# Mdr50 – ABC-type xenobiotic transporter, Drosophila melanogaster

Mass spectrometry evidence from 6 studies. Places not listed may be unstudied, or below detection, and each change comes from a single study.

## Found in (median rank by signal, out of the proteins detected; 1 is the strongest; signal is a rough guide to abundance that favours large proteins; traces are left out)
* larva; #2000 of 5100 (2 studies, 1300 to 2800)
* whole body; #2400 of 4900 (2 studies, 920 to 3900)
* prepupa; #3700 of 6900 (1 study)

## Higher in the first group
* whole third instar Drosophila melanogaster larvae; heterozygous dilp1 mutation vs mtDNA mutator alone: 1.8× (n=4)

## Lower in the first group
* dissected guts of adult male Drosophila melanogaster; P. entomophila infection (6 h) vs uninfected: 1.6× (n=5)
* dissected guts of adult male Drosophila melanogaster; P. entomophila infection (16 h) vs uninfected: 2.9× (n=5)
* dissected guts of adult female Drosophila melanogaster; P. entomophila infection (16 h) vs uninfected: 2.9× (n=5)

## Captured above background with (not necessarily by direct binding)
* streptavidin pull-downs of biotinylated proteins from flies with pan-neuronal expression of TurboID-Rab2; active TurboID-Rab2 Q65L vs inactive TurboID-Rab2 S20N: 4.1× (n=4)